== Pseudomonas aeruginosa PA14_72920 (Knr4/Smi1-like domain-containing protein) ==

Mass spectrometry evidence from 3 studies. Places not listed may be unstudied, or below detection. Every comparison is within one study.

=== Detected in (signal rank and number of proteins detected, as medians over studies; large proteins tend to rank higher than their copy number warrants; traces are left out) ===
cultured cells — #1500 of 3300 (2 studies, 890 to 2000)

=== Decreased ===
Pseudomonas aeruginosa UCBPP-PA14 cells in MOPS minimal medium | nutrient-replete growth vs 48 h nitrogen starvation | 2.3× (n=4)
Pseudomonas aeruginosa PA14 liquid cultures | 10 h vs 1 h of growth | 2.3× (n=4)